## TPRKB (Uncharacterized protein) in Bos taurus

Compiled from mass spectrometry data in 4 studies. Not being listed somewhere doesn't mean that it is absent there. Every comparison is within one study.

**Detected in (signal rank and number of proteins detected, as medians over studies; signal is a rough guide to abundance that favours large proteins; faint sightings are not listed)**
  submandibular gland; no. 1500 of 3100 (1 study)
  testis; no. 2000 of 4400 (1 study)
  anterior pituitary; no. 2100 of 3800 (1 study)
  kidney; no. 3400 of 5200 (1 study)